Title: Pseudouridylate synthase TRUB2, mitochondrial (Trub2), Mus musculus [Q91WG3]

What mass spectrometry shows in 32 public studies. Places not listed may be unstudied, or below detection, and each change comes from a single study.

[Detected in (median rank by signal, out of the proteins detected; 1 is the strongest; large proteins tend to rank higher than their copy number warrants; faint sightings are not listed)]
RAW264.7 cells (Mus musculus with Streptococcus suis)  rank 1500 of 2800 (1 study)
cancer-associated fibroblasts  rank 2600 of 5500 (1 study)
primary myoblasts  rank 2600 of 4100 (1 study)
ML-1 cells  rank 3400 of 7100 (1 study)
naive CD4+ T cells  rank 2700 of 4500 (1 study)
IMG microglial cells  rank 3900 of 8100 (1 study)
embryonic stem cells  rank 3900 of 7200 (2 studies, 2700 to 5000)
embryonic fibroblasts  rank 3700 of 6400 (3 studies, 990 to 5100)
MIN6 cells  rank 4400 of 8300 (1 study)
hepatoma cells  rank 4500 of 8600 (1 study)
cultured microglia  rank 4200 of 7000 (1 study)
mIMCD3 cells  rank 3700 of 5400 (1 study)
B cells  rank 4600 of 7500 (1 study)
CD8+ T cells  rank 5000 of 7900 (1 study)
muscle stem cells  rank 4700 of 6900 (1 study)
liver  rank 5000 of 7500 (2 studies, 4300 to 5700)
microglia  rank 4900 of 7000 (1 study)
BV-2 cells  rank 5600 of 8100 (1 study)
brain  rank 6200 of 9400 (1 study)
kidney  rank 6900 of 11000 (1 study)

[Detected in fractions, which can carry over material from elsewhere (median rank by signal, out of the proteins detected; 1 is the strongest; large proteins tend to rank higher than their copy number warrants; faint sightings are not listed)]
heart, mitochondria  rank 550 of 2000 (1 study)

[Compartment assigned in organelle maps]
mitochondrion  cortical neurons

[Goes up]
activated vs naive — primary B cells from mouse lymph nodes — 17x (n=3)
LPS and IL-4 (24 h) vs naive — CD19+ B cells sorted from lymph nodes of adult C57BL/6 mice — 8.2x (n=3)
TLR9 ligand added vs none, in wild-type B cells stimulated with anti-IgM and anti-CD40 — splenic CD23+ B cells from mice, purified and stimulated in vitro — 1.3x (n=4)
anti-CD40 (40 h) vs naive — B cells purified from lymph nodes of adult C57BL/6 mice — quantified only in CD40 (n=3)
anti-IgM + anti-CD40 (40 h) vs naive — B cells purified from lymph nodes of adult C57BL/6 mice — quantified only in IgM + CD40 (n=3)
anti-IgM + anti-CD40 + IL-4 (40 h) vs naive — B cells purified from lymph nodes of adult C57BL/6 mice — quantified only in IgM + CD40 + IL-4 (n=3)
CD3/CD28 activation for 24 h vs non-stimulated, empty vector — primary CD4+ T cells from mice transduced with an empty vector — 1.8x (n=4)
CD3/CD28 activation for 48 h vs non-stimulated, empty vector — primary CD4+ T cells from mice transduced with an empty vector — 2.3x (n=4)
CD3/CD28 stimulation for 48 h vs not stimulated, Foxk1 knockout — CD8+ T cells from wild-type mice — 2.9x (n=4)
CRM12 C. rodentium-attached cells (6 dpi) vs uninfected — EpCAM+ colonic epithelial cells sorted from distal colon of C57BL/6 mice — 1.4x (n=3)
liver-specific Lonp1 knockout vs wild type — liver of mice — 7.5x (n=3)

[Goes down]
Myc knockout vs control — splenic follicular B cells from mice, sorted and activated in culture with anti-IgM and IL-4 for 24 h — 2.7x (n=3)
mTOR inhibitor (5 days) vs normal E4.5 — single pre-implantation mouse embryos — quantified only in E4.5 normal (n=4)
hepatocyte Tsc1 knockout with RagA GTP vs wild type — livers of adult female mice after 24 h fasting — 1.6x (n=4)
heat stress vs control — mouse RAW264.7 macrophage cells — 1.5x (n=3)